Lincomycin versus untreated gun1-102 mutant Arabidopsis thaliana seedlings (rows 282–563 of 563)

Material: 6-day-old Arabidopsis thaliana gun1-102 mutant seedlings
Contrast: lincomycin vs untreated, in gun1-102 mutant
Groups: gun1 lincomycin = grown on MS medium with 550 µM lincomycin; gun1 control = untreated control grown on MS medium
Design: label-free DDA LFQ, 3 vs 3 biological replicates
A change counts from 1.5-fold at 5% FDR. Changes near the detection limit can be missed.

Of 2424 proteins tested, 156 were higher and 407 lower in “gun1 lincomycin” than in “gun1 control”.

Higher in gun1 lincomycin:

| Gene | Accession | Name | Fold |
| --- | --- | --- | --- |
| PER39 | Q9SUT2 | Peroxidase 39 | 1.9-fold |
| JAL11 | Q5XF82 | Jacalin-related lectin 11 | 1.9-fold |
| BGLU21 | Q9C525 | Beta-glucosidase 21 | 1.9-fold |
| NAD-ME1 | Q9SIU0 | NAD-dependent malic enzyme 1, mitochondrial | 1.9-fold |
| At2g21870 | Q9SJ12 | Probable ATP synthase 24 kDa subunit, mitochondrial | 1.9-fold |
| GDPD5 | Q9C907 | Glycerophosphodiester phosphodiesterase GDPD5 | 1.8-fold |
| NAI2 | Q9LSB4 | TSA1-like protein | 1.8-fold |
| CBSX3 | Q9LEV3 | CBS domain-containing protein CBSX3, mitochondrial | 1.8-fold |
| At5g12110 | Q84WM9 | Elongation factor 1-beta 1 | 1.8-fold |
| PER72 | Q9FJZ9 | Peroxidase 72 | 1.8-fold |
| ACO3 | Q9SIB9 | Aconitate hydratase 3, mitochondrial | 1.8-fold |
| SYP22 | P93654 | Syntaxin-22 | 1.8-fold |
| BGLU18 | Q9SE50 | Beta-D-glucopyranosyl abscisate beta-glucosidase | 1.8-fold |
| NIT1 | P32961 | Nitrilase 1 | 1.8-fold |
| OPR3 | Q9FUP0 | 12-oxophytodienoate reductase 3 | 1.8-fold |
| MLP423 | Q93VR4 | MLP-like protein 423 | 1.8-fold |
| CHI1 | P41088 | Chalcone--flavanone isomerase 1 | 1.8-fold |
| At5g05010 | Q93Y22 | Coatomer subunit delta | 1.7-fold |
| At1g06550 | Q9SHJ8 | 3-hydroxyisobutyryl-CoA hydrolase-like protein 5 | 1.7-fold |
| UGD3 | Q9LF33 | UDP-glucose 6-dehydrogenase 3 | 1.7-fold |
| RGP1 | Q9SRT9 | UDP-arabinopyranose mutase 1 | 1.7-fold |
| GRF1 | P42643 | 14-3-3-like protein GF14 chi | 1.7-fold |
| ACC1 | Q38970 | Acetyl-CoA carboxylase 1 | 1.7-fold |
| At4g18030 | Q94EJ6 | Probable methyltransferase PMT14 | 1.7-fold |
| NAD-ME2 | Q8L7K9 | NAD-dependent malic enzyme 2, mitochondrial | 1.7-fold |
| EMB1144 | P57720 | Chorismate synthase, chloroplastic | 1.7-fold |
| FRO1 | Q9FJW4 | NADH dehydrogenase [ubiquinone] iron-sulfur protein 4, mitochondrial | 1.7-fold |
| T20H2.2 | Q9LNU5 | T20H2.2 protein | 1.7-fold |
| At2g45640 | O64644 | Histone deacetylase complex subunit SAP18 | 1.7-fold |
| DRP1C | Q8LF21 | Phragmoplastin DRP1C | 1.7-fold |
| TMN11 | Q9FYQ8 | Transmembrane 9 superfamily member 11 | 1.7-fold |
| TLL1 | Q8L7S1 | At1g45200 | 1.7-fold |
| KAB1 | O23016 | Probable voltage-gated potassium channel subunit beta | 1.7-fold |
| GDH2 | Q38946 | Glutamate dehydrogenase 2 | 1.7-fold |
| MLP34 | Q9SSK7 | MLP-like protein 34 | 1.6-fold |
| PKP2 | Q9FLW9 | Plastidial pyruvate kinase 2 | 1.6-fold |
| CRT1 | O04151 | Calreticulin-1 | 1.6-fold |
| RPS10B | Q9FFS8 | Small ribosomal subunit protein eS10y | 1.6-fold |
| EPSIN1 | Q8VY07 | Clathrin interactor EPSIN 1 | 1.6-fold |
| F28N24.2 | Q9LP58 | Uncharacterized protein F28N24.2 | 1.6-fold |
| ASP2 | P46645 | Aspartate aminotransferase, cytoplasmic isozyme 1 | 1.6-fold |
| ANN4 | Q9ZVJ6 | Annexin D4 | 1.6-fold |
| SDH1-1 | O82663 | Succinate dehydrogenase [ubiquinone] flavoprotein subunit 1, mitochondrial | 1.6-fold |
| F9D12.8 | O81493 | F9D12.8 protein | 1.6-fold |
| MPPbeta | Q42290 | Probable mitochondrial-processing peptidase subunit beta, mitochondrial | 1.6-fold |
| JAL33 | O04311 | Jacalin-related lectin 33 | 1.6-fold |
| PBP1 | O04314 | PYK10-binding protein 1 | 1.6-fold |
| CYP73A5 | P92994 | Trans-cinnamate 4-monooxygenase | 1.6-fold |
| JAL35 | O04309 | Jacalin-related lectin 35 | 1.5-fold |
| AXS1 | Q9ZUY6 | UDP-D-apiose/UDP-D-xylose synthase 1 | 1.5-fold |
| At5g11770 | Q42577 | NADH dehydrogenase [ubiquinone] iron-sulfur protein 7, mitochondrial | 1.5-fold |
| PRS4 | Q680A5 | Ribose-phosphate pyrophosphokinase 4 | 1.5-fold |
| GRF4 | P46077 | 14-3-3-like protein GF14 phi | 1.5-fold |
| RANBP1A | Q9LMK7 | Ran-binding protein 1 homolog a | 1.5-fold |

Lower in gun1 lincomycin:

| Gene | Protein id | Description | Fold |
| --- | --- | --- | --- |
| RPS10 | Q9LK61 | Small ribosomal subunit protein uS10c | 13-fold |
| HEME1 | Q93ZB6 | Uroporphyrinogen decarboxylase 1, chloroplastic | 12-fold |
| CURT1B | Q8LCA1 | Protein CURVATURE THYLAKOID 1B, chloroplastic | 12-fold |
| DVR | Q1H537 | Divinyl chlorophyllide a 8-vinyl-reductase, chloroplastic | 12-fold |
| GAPB | P25857 | Glyceraldehyde-3-phosphate dehydrogenase GAPB, chloroplastic | 12-fold |
| RPL11 | Q9MAP3 | Large ribosomal subunit protein uL11c | 12-fold |
| CHLP | Q9CA67 | Geranylgeranyl diphosphate reductase, chloroplastic | 12-fold |
| ADG2 | P55229 | Glucose-1-phosphate adenylyltransferase large subunit 1, chloroplastic | 12-fold |
| CGLD11 | A8MQF3 | Uncharacterized protein | 12-fold |
| APE1 | Q2HIR7 | Acclimation of photosynthesis to environment | 12-fold |
| FTSH8 | Q8W585 | ATP-dependent zinc metalloprotease FTSH 8, chloroplastic | 12-fold |
| FFC | P37107 | Signal recognition particle subunit SRP54, chloroplastic | 12-fold |
| CYP38 | Q9SSA5 | Peptidyl-prolyl cis-trans isomerase CYP38, chloroplastic | 12-fold |
| NTRC | O22229 | NADPH-dependent thioredoxin reductase 3 | 11-fold |
| ZEP | Q9FGC7 | Zeaxanthin epoxidase, chloroplastic | 11-fold |
| TIC214 | P56785 | Protein TIC 214 | 10-fold |
| GLN2 | Q43127 | Glutamine synthetase, chloroplastic/mitochondrial | 10-fold |
| CURT1A | O04616 | Protein CURVATURE THYLAKOID 1A, chloroplastic | 9.5-fold |
| HCF101 | Q6STH5 | Fe-S cluster assembly factor HCF101, chloroplastic | 9.5-fold |
| LPA3 | Q8H0W0 | Protein LPA3 | 9.4-fold |
| CYP37 | P82869 | Peptidyl-prolyl cis-trans isomerase CYP37, chloroplastic | 8.8-fold |
| RPL12C/RPL12A | P36212 | Large ribosomal subunit protein bL12cx | 8.8-fold |
| GLO1 | Q9LRR9 | Glycolate oxidase 1 | 8.8-fold |
| At5g06290 | Q9C5R8 | 2-Cys peroxiredoxin BAS1-like, chloroplastic | 8.7-fold |
| GAPA1 | P25856 | Glyceraldehyde-3-phosphate dehydrogenase GAPA1, chloroplastic | 8.7-fold |
| ALB3 | Q8LBP4 | Inner membrane protein ALBINO3, chloroplastic | 8.6-fold |
| YCF54 | Q9LVM3 | Protein YCF54, chloroplastic | 8.5-fold |
| FBA2 | Q944G9 | Fructose-bisphosphate aldolase 2, chloroplastic | 8.4-fold |
| At5g35170 | Q8VYL1 | Adenylate kinase 5, chloroplastic | 8.2-fold |
| SCY1 | Q38885 | Preprotein translocase subunit SCY1, chloroplastic | 8-fold |
| GLU1 | Q9ZNZ7 | Ferredoxin-dependent glutamate synthase 1, chloroplastic/mitochondrial | 8-fold |
| At3g15360 | Q9SEU6 | Thioredoxin M4, chloroplastic | 7.9-fold |
| NIA2 | P11035 | Nitrate reductase [NADH] 2 | 7.9-fold |
| ATP1 | Q9LU63 | Probable pterin-4-alpha-carbinolamine dehydratase, chloroplastic | 7.8-fold |
| RPL18 | Q9SX68 | Large ribosomal subunit protein uL18c | 7.8-fold |
| GLO2 | Q9LRS0 | Glycolate oxidase 2 | 7.6-fold |
| PGMP | Q9SCY0 | Phosphoglucomutase, chloroplastic | 7.4-fold |
| GBSS1 | Q9MAQ0 | Granule-bound starch synthase 1, chloroplastic/amyloplastic | 7.4-fold |
| PETs | Q9SZD6 | Polyprotein of EF-Ts, chloroplastic | 7.4-fold |
| STIC2 | O82230 | Nucleoid-associated protein At2g24020, chloroplastic | 7.3-fold |
| ENH1 | Q9FFJ2 | Rubredoxin family protein | 7.2-fold |
| STR9 | O48529 | Rhodanese-like domain-containing protein 9, chloroplastic | 7.2-fold |
| LIL3.2 | Q6NKS4 | Light-harvesting complex-like protein 3 isotype 2, chloroplastic | 7.1-fold |
| DEGP2 | O82261 | Protease Do-like 2, chloroplastic | 6.9-fold |
| CYFBP | Q9MA79 | Fructose-1,6-bisphosphatase, cytosolic | 6.8-fold |
| rps2 | P56797 | Small ribosomal subunit protein uS2c | 6.8-fold |
| GRXS12 | Q8LBS4 | Monothiol glutaredoxin-S12, chloroplastic | 6.7-fold |
| FTRC | Q9SJ89 | Ferredoxin-thioredoxin reductase catalytic chain, chloroplastic | 6.6-fold |
| MET1 | Q94BS2 | Protein MET1, chloroplastic | 6.6-fold |
| AMY3 | Q94A41 | Alpha-amylase 3, chloroplastic | 6.4-fold |
| HEMC | Q43316 | Porphobilinogen deaminase, chloroplastic | 6.2-fold |
| FBA1 | Q9SJU4 | Fructose-bisphosphate aldolase 1, chloroplastic | 6.1-fold |
| RAF1.2 | Q9SR19 | Rubisco accumulation factor 1.2, chloroplastic | 6-fold |
| CRD1 | Q9M591 | Magnesium-protoporphyrin IX monomethyl ester [oxidative] cyclase, chloroplastic | 5.9-fold |
| RPE | Q9SAU2 | Ribulose-5-phosphate-3-epimerase, chloroplastic | 5.8-fold |
| DHAR3 | Q8LE52 | Glutathione S-transferase DHAR3, chloroplastic | 5.7-fold |
| FNRL | Q9XI55 | F9L1.8 protein | 5.7-fold |
| At1g16080 | Q9S9M7 | Nuclear protein | 5.6-fold |
| accD | P56765 | Acetyl-coenzyme A carboxylase carboxyl transferase subunit beta, chloroplastic | 5.6-fold |
| SHM1 | Q9SZJ5 | Serine hydroxymethyltransferase 1, mitochondrial | 5.5-fold |
| At5g66530 | Q9FJY6 | glucose-6-phosphate 1-epimerase | 5.3-fold |
| CBSX2 | Q9C5D0 | CBS domain-containing protein CBSX2, chloroplastic | 5.3-fold |
| DIT1 | Q9LXV3 | Dicarboxylate transporter 1, chloroplastic | 5.3-fold |
| At5g16400 | Q9XFH9 | Thioredoxin F2, chloroplastic | 5.2-fold |
| RRF | Q9M1X0 | Ribosome-recycling factor, chloroplastic | 5.2-fold |
| At5g08650 | Q9FNM5 | Translation factor GUF1 homolog, chloroplastic | 5.1-fold |
| PGK1 | Q9LD57 | Phosphoglycerate kinase 1, chloroplastic | 5.1-fold |
| HEME2 | O22886 | Uroporphyrinogen decarboxylase 2, chloroplastic | 5.1-fold |
| TIC62 | Q8H0U5 | Protein TIC 62, chloroplastic | 5-fold |
| AOC2 | Q9LS02 | Allene oxide cyclase 2, chloroplastic | 4.9-fold |
| OVA6 | Q9FYR6 | Proline--tRNA ligase, chloroplastic/mitochondrial | 4.8-fold |
| TIG | Q8S9L5 | Trigger factor-like protein TIG, Chloroplastic | 4.8-fold |
| TRXM2 | Q9SEU8 | Thioredoxin M2, chloroplastic | 4.8-fold |
| AXX17_At5g24570 | A0A178UFS5 | Protein RETICULATA-RELATED 1, chloroplastic | 4.7-fold |
| PAP3 | O82291 | Probable plastid-lipid-associated protein 3, chloroplastic | 4.7-fold |
| PSRP2 | Q8VYM4 | Small ribosomal subunit protein cS22 | 4.7-fold |
| DXR | Q9XFS9 | 1-deoxy-D-xylulose 5-phosphate reductoisomerase, chloroplastic | 4.7-fold |
| GLDP1 | Q94B78 | Glycine dehydrogenase (decarboxylating) 1, mitochondrial | 4.6-fold |
| GGAT1 | Q9LR30 | Glutamate--glyoxylate aminotransferase 1 | 4.6-fold |
| PAP13 | Q8S9M1 | Probable plastid-lipid-associated protein 13, chloroplastic | 4.6-fold |
| At4g13200 | Q8LDV3 | Uncharacterized protein At4g13200, chloroplastic | 4.5-fold |
| TKL-1 | Q8RWV0 | Transketolase-1, chloroplastic | 4.4-fold |
| TIC55 | Q9SK50 | Protein TIC 55, chloroplastic | 4.4-fold |
| RPL1 | Q9LY66 | Large ribosomal subunit protein uL1c | 4.4-fold |
| CHLI2 | Q5XF33 | Magnesium-chelatase subunit ChlI-2, chloroplastic | 4.4-fold |
| GLYR2 | F4I907 | Glyoxylate/succinic semialdehyde reductase 2, chloroplastic | 4.4-fold |
| ZDS1 | Q38893 | Zeta-carotene desaturase, chloroplastic/chromoplastic | 4.4-fold |
| RPI3 | Q9S726 | Probable ribose-5-phosphate isomerase 3, chloroplastic | 4.3-fold |
| SAFE1 | Q8VZB5 | Rubisco methyltransferase family protein | 4.3-fold |
| At2g35410 | O82299 | Putative chloroplast RNA binding protein | 4.3-fold |
| FAD6 | P46312 | Omega-6 fatty acid desaturase, chloroplastic | 4.2-fold |
| CHLD | Q9SJE1 | Magnesium-chelatase subunit ChlD, chloroplastic | 4.2-fold |
| MTG13.11 | A8MS48 | Low-density receptor-like protein | 4.1-fold |
| LIL3.1 | Q9SYX1 | Light-harvesting complex-like protein 3 isotype 1, chloroplastic | 4.1-fold |
| UGT88A1 | Q9LK73 | UDP-glycosyltransferase 88A1 | 4.1-fold |
| CHLI1 | P16127 | Magnesium-chelatase subunit ChlI-1, chloroplastic | 4.1-fold |
| CPFTSY | O80842 | Cell division protein FtsY homolog, chloroplastic | 4-fold |
| GDCST | O65396 | Aminomethyltransferase, mitochondrial | 4-fold |
| FZL | Q1KPV0 | Probable transmembrane GTPase FZO-like, chloroplastic | 4-fold |
| CPX1 | Q9LR75 | Coproporphyrinogen-III oxidase 1, chloroplastic | 4-fold |
| At1g02150 | Q8LPS6 | Pentatricopeptide repeat-containing protein At1g02150 | 4-fold |
| At2g37660 | O80934 | Uncharacterized protein At2g37660, chloroplastic | 3.9-fold |
| At4g15545 | Q93W28 | Uncharacterized protein At4g15545 | 3.9-fold |
| PEX11D | O80845 | Peroxisomal membrane protein 11D | 3.8-fold |
| CLPR4 | Q8LB10 | ATP-dependent Clp protease proteolytic subunit-related protein 4, chloroplastic | 3.7-fold |
| F17O14.21 | Q9C9Y5 | Putative elongation factor P (EF-P); 66839-65711 | 3.7-fold |
| CAC3 | Q9LD43 | Acetyl-coenzyme A carboxylase carboxyl transferase subunit alpha, chloroplastic | 3.7-fold |
| LHB1B2 | Q39141 | Chlorophyll a-b binding protein, chloroplastic | 3.7-fold |
| EMB2761 | F4IFC5 | Threonine--tRNA ligase, chloroplastic/mitochondrial 2 | 3.7-fold |
| CPN10-2 | O80504 | 10 kDa chaperonin 2, chloroplastic | 3.7-fold |
| CCB1 | Q9LSE4 | Protein COFACTOR ASSEMBLY OF COMPLEX C SUBUNIT B CCB1, chloroplastic | 3.6-fold |
| MSRB2 | Q9C5C8 | Peptide methionine sulfoxide reductase B2, chloroplastic | 3.6-fold |
| F7A7.17 | Q9M011 | Light-inducible protein ATLS1 | 3.6-fold |
| RPL35D | Q9LZ41 | Large ribosomal subunit protein uL29w | 3.6-fold |
| At4g01870 | Q9SYI5 | TolB protein-like protein | 3.5-fold |
| RPS10A | Q9SW09 | Small ribosomal subunit protein eS10z | 3.4-fold |
| CYP74A | Q96242 | Allene oxide synthase, chloroplastic | 3.4-fold |
| PTAC2 | Q9S7Q2 | Pentatricopeptide repeat-containing protein At1g74850, chloroplastic | 3.4-fold |
| FLU | Q940U6 | Protein FLUORESCENT IN BLUE LIGHT, chloroplastic | 3.4-fold |
| GPX1 | P52032 | Phospholipid hydroperoxide glutathione peroxidase 1, chloroplastic | 3.4-fold |
| ABC1K8 | Q93Y08 | Protein ACTIVITY OF BC1 COMPLEX KINASE 8, chloroplastic | 3.4-fold |
| PPOX1 | P55826 | Protoporphyrinogen oxidase 1, chloroplastic | 3.4-fold |
| RPS5B | P51427 | Small ribosomal subunit protein uS7y | 3.4-fold |
| UGT74C1 | Q9SKC1 | UDP-glycosyltransferase 74C1 | 3.3-fold |
| At1g49750 | Q9FXA1 | At1g49750 | 3.3-fold |
| TIM | Q9SKP6 | Triosephosphate isomerase, chloroplastic | 3.3-fold |
| CYP20-3 | P34791 | Peptidyl-prolyl cis-trans isomerase CYP20-3, chloroplastic | 3.2-fold |
| GSA1 | P42799 | Glutamate-1-semialdehyde 2,1-aminomutase 1, chloroplastic | 3.2-fold |
| GLDP2 | O80988 | Glycine dehydrogenase (decarboxylating) 2, mitochondrial | 3.2-fold |
| EMB2247 | F4KE63 | Valine--tRNA ligase, chloroplastic/mitochondrial 2 | 3.2-fold |
| THIC | O82392 | Phosphomethylpyrimidine synthase, chloroplastic | 3.2-fold |
| DIT2-1 | Q9FMF7 | Dicarboxylate transporter 2.1, chloroplastic | 3.2-fold |
| At2g34460 | Q8H124 | Uncharacterized protein At2g34460, chloroplastic | 3.1-fold |
| F7F23.11 | Q9C8X4 | GrpE protein homolog | 3.1-fold |
| PDS | Q07356 | 15-cis-phytoene desaturase, chloroplastic/chromoplastic | 3.1-fold |
| GSA2 | Q42522 | Glutamate-1-semialdehyde 2,1-aminomutase 2, chloroplastic | 3.1-fold |
| At3g58140 | Q94K73 | Phenylalanine--tRNA ligase, chloroplastic/mitochondrial | 3.1-fold |
| CP29A | Q43349 | 29 kDa ribonucleoprotein, chloroplastic | 3-fold |
| CP29B | Q9ZUU4 | RNA-binding protein CP29B, chloroplastic | 3-fold |
| CLPC1 | Q9FI56 | Chaperone protein ClpC1, chloroplastic | 3-fold |
| At1g33040 | Q8LGC6 | Nascent polypeptide-associated complex subunit alpha-like protein 5 | 3-fold |
| SYNO | O48593 | Asparagine--tRNA ligase, chloroplastic/mitochondrial | 3-fold |
| PYG7 | B9DHG0 | Tetratricopeptide repeat domain-containing protein PYG7, chloroplastic | 3-fold |
| FAP1 | Q9M1X2 | Fatty-acid-binding protein 1 | 2.9-fold |
| TUFA | P17745 | Elongation factor Tu, chloroplastic | 2.9-fold |
| SDP | Q94AJ9 | Nucleic acid-binding, OB-fold-like protein | 2.9-fold |
| CP33 | Q39061 | RNA-binding protein CP33, chloroplastic | 2.9-fold |
| At2g30695 | Q945Q5 | peptidylprolyl isomerase | 2.9-fold |
| CPN60B1 | P21240 | Chaperonin 60 subunit beta 1, chloroplastic | 2.8-fold |
| GATA | Q9LI77 | Glutamyl-tRNA(Gln) amidotransferase subunit A, chloroplastic/mitochondrial | 2.8-fold |
| GC1 | Q9SJU9 | Epimerase family protein SDR39U1 homolog, chloroplastic | 2.8-fold |
| At5g58330 | Q8H1E2 | Malate dehydrogenase [NADP], chloroplastic | 2.8-fold |
| EMB1241 | Q94K56 | GrpE protein homolog | 2.8-fold |
| CPN60A1 | P21238 | Chaperonin 60 subunit alpha 1, chloroplastic | 2.8-fold |
| CPN20 | O65282 | 20 kDa chaperonin, chloroplastic | 2.7-fold |
| SBP2 | Q93WN0 | Selenium-binding protein 2 | 2.7-fold |
| FSD2 | Q9LU64 | Superoxide dismutase [Fe] 2, chloroplastic | 2.7-fold |
| CPEFG | Q9SI75 | Elongation factor G, chloroplastic | 2.6-fold |
| BAS1 | Q96291 | 2-Cys peroxiredoxin BAS1, chloroplastic | 2.6-fold |
| PDF1B | Q9FUZ2 | Peptide deformylase 1B, chloroplastic/mitochondrial | 2.6-fold |
| PDX11 | O80448 | Pyridoxal 5'-phosphate synthase subunit PDX1.1 | 2.6-fold |
| AXX17_At2g07110 | A0A178VQX2 | Bifunctional inhibitor/plant lipid transfer protein/seed storage helical domain-containing protein | 2.6-fold |
| OVA7 | Q8RWT8 | Serine--tRNA ligase, chloroplastic/mitochondrial | 2.6-fold |
| GRXS16 | Q8H7F6 | Bifunctional monothiol glutaredoxin-S16, chloroplastic | 2.6-fold |
| VIPP1 | O80796 | Membrane-associated protein VIPP1, chloroplastic | 2.6-fold |
| DHS2 | Q00218 | Phospho-2-dehydro-3-deoxyheptonate aldolase 2, chloroplastic | 2.6-fold |
| UPP | Q9M336 | Uracil phosphoribosyltransferase, chloroplastic | 2.5-fold |
| CP31A | Q04836 | 31 kDa ribonucleoprotein, chloroplastic | 2.5-fold |
| FSD1 | P21276 | Superoxide dismutase [Fe] 1, chloroplastic | 2.5-fold |
| At1g42960 | Q9C7S3 | Inner membrane localized protein | 2.5-fold |
| FTSZ1 | Q42545 | Cell division protein FtsZ homolog 1, chloroplastic | 2.4-fold |
| At2g46140 | O82355 | Desiccation-related protein At2g46140 | 2.4-fold |
| APG3 | Q8RX79 | Peptide chain release factor APG3, chloroplastic | 2.4-fold |
| CCaP2 | O65370 | Cytosolic calcium-binding protein 2 | 2.4-fold |
| ATS1 | Q43307 | Glycerol-3-phosphate acyltransferase, chloroplastic | 2.4-fold |
| PHOT1 | O48963 | Phototropin-1 | 2.4-fold |
| SQD1 | O48917 | UDP-sulfoquinovose synthase, chloroplastic | 2.3-fold |
| ISPG | F4K0E8 | 4-hydroxy-3-methylbut-2-en-1-yl diphosphate synthase (ferredoxin), chloroplastic | 2.3-fold |
| SEH | Q42566 | soluble epoxide hydrolase | 2.3-fold |
| BOU | Q93XM7 | Mitochondrial carnitine/acylcarnitine carrier-like protein | 2.3-fold |
| OASB | P47999 | Cysteine synthase, chloroplastic/chromoplastic | 2.3-fold |
| PPA6 | Q9LXC9 | Soluble inorganic pyrophosphatase 6, chloroplastic | 2.3-fold |
| GATB | Q9FV81 | Glutamyl-tRNA(Gln) amidotransferase subunit B, chloroplastic/mitochondrial | 2.3-fold |
| PNSL5 | Q9ASS6 | Photosynthetic NDH subunit of lumenal location 5, chloroplastic | 2.3-fold |
| PNP1 | Q8GZQ3 | Polyribonucleotide nucleotidyltransferase 1, chloroplastic | 2.2-fold |
| AED3 | O04496 | Aspartyl protease AED3 | 2.2-fold |
| FKBP15-2 | Q38936 | Peptidyl-prolyl cis-trans isomerase FKBP15-2 | 2.2-fold |
| LAP2 | Q944P7 | Leucine aminopeptidase 2, chloroplastic | 2.2-fold |
| PHS1 | Q9LIB2 | Alpha-glucan phosphorylase 1 | 2.2-fold |
| ISPH | Q94B35 | 4-hydroxy-3-methylbut-2-enyl diphosphate reductase, chloroplastic | 2.2-fold |
| At1g67280 | Q8W593 | Probable lactoylglutathione lyase, chloroplastic | 2.1-fold |
| HISN1B | Q8GSJ1 | ATP phosphoribosyltransferase 2, chloroplastic | 2.1-fold |
| CAT2 | P25819 | Catalase-2 | 2.1-fold |
| HISN1A | Q9S762 | ATP phosphoribosyltransferase 1, chloroplastic | 2.1-fold |
| OBAP1A | Q9ZVY7 | Oil body-associated protein 1A | 2-fold |
| NMT1 | Q9FR44 | Phosphoethanolamine N-methyltransferase 1 | 2-fold |
| HEMB1 | Q9SFH9 | Delta-aminolevulinic acid dehydratase 1, chloroplastic | 2-fold |
| MORF2 | O22793 | Multiple organellar RNA editing factor 2, chloroplastic | 2-fold |
| LTA2 | Q9SQI8 | Dihydrolipoyllysine-residue acetyltransferase component 4 of pyruvate dehydrogenase complex, chloroplastic | 2-fold |
| CLPP4 | Q94B60 | ATP-dependent Clp protease proteolytic subunit 4, chloroplastic | 2-fold |
| PIP2-1 | P43286 | Aquaporin PIP2-1 | 2-fold |
| BLP3 | Q93W03 | AT3g56130/F18O21_90 | 2-fold |
| At2g44640 | O80503 | Expressed protein | 1.9-fold |
| At5g46580 | Q9LS25 | Pentatricopeptide repeat-containing protein At5g46580, chloroplastic | 1.9-fold |
| RHON1 | Q94K75 | Rho-N domain-containing protein 1, chloroplastic | 1.9-fold |
| ABCI7 | Q9LQK7 | Protein ABCI7, chloroplastic | 1.9-fold |
| TOC159 | O81283 | Translocase of chloroplast 159, chloroplastic | 1.9-fold |
| At1g66430 | Q9C524 | Probable fructokinase-6, chloroplastic | 1.9-fold |
| EMB2004 | Q93ZV8 | RNI-like superfamily protein | 1.9-fold |
| VTE3 | Q9LY74 | 2-methyl-6-phytyl-1,4-hydroquinone methyltransferase, chloroplastic | 1.9-fold |
| PATL1 | Q56WK6 | Patellin-1 | 1.8-fold |
| CP33C | A8MS54 | RNA-binding (RRM/RBD/RNP motifs) family protein | 1.8-fold |
| RNJ | Q84W56 | Ribonuclease J | 1.8-fold |
| AHA11/AHA4 | Q9LV11 | ATPase 11, plasma membrane-type | 1.8-fold |
| AKR2A | Q9SAR5 | Ankyrin repeat domain-containing protein 2A | 1.8-fold |
| HSP70-6 | Q9STW6 | Heat shock 70 kDa protein 6, chloroplastic | 1.7-fold |
| RPL13AB | Q9LRX8 | Large ribosomal subunit protein uL13y | 1.7-fold |
| RPS6A | O48549 | Small ribosomal subunit protein eS6z | 1.6-fold |
| CLPB3 | Q9LF37 | Chaperone protein ClpB3, chloroplastic | 1.6-fold |
| FLA8 | O22126 | Fasciclin-like arabinogalactan protein 8 | 1.6-fold |
| PPC2 | Q5GM68 | Phosphoenolpyruvate carboxylase 2 | 1.6-fold |
| TIC110 | Q8LPR9 | Protein TIC110, chloroplastic | 1.6-fold |
| NIR1 | Q39161 | Ferredoxin--nitrite reductase, chloroplastic | 1.5-fold |
| RPL6C/RPL6B | Q9C9C5 | Large ribosomal subunit protein eL6x | 1.5-fold |
| AKHSDH1 | Q9SA18 | Bifunctional aspartokinase/homoserine dehydrogenase 1, chloroplastic | 1.5-fold |
| ASN2 | Q9LV77 | Asparagine synthetase [glutamine-hydrolyzing] 2 | 1.5-fold |
| RPS6B | P51430 | Small ribosomal subunit protein eS6y | 1.5-fold |
| At5g28840 | Q93VR3 | GDP-mannose 3,5-epimerase | 1.5-fold |